PIK3CA, phosphatidylinositol-4,5-bisphosphate 3-kinase, Gallus gallus

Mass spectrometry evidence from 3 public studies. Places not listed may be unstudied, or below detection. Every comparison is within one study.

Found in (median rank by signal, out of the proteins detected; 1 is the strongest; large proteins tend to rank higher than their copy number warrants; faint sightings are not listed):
* liver — no. 880 of 5300 (1 study)
* brain — no. 2400 of 6300 (1 study)
* chondrogenic micromass culture — no. 3800 of 5900 (1 study)